== Gallus gallus MRPL44 Uncharacterized protein ==

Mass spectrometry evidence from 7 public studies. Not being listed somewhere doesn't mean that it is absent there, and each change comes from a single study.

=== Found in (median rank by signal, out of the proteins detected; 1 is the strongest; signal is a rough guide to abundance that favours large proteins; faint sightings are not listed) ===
chondrogenic micromass culture — rank 780 of 5900 (1 study)
midbrain — rank 1600 of 5800 (1 study)
DT40 cells — rank 1500 of 5100 (2 studies, 1500 to 1600)
liver — rank 2200 of 5300 (1 study)
brain — rank 3300 of 6300 (1 study)

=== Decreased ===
chondrogenic micromass cultures from chicken embryonic limb bud chondroprogenitor cells; day 15 vs day 1 of chondrogenic culture: 1.9x (n=3)

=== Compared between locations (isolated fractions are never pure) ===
Gallus gallus embryo cells; migrasomes (trypsin) vs cell body: 2x higher (n=2)